Caenorhabditis elegans gna-1, Glucosamine 6-phosphate N-acetyltransferase

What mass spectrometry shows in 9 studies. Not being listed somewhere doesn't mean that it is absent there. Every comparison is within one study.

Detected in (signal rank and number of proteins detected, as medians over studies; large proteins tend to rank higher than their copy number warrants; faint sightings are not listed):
- dauer larva	rank 1500 of 3100 (1 study)
- larva	rank 1600 of 3300 (1 study)
- whole organism	rank 2100 of 4500 (2 studies, 1900 to 2400)
- whole body	rank 2500 of 5100 (3 studies, 2000 to 3200)
- young adult	rank 3000 of 4900 (1 study)
- L4 larva	rank 4100 of 6000 (1 study)

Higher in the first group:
- day 6 vs day 0, wild type — insoluble protein aggregates from Caenorhabditis elegans — 1.8x (n=3)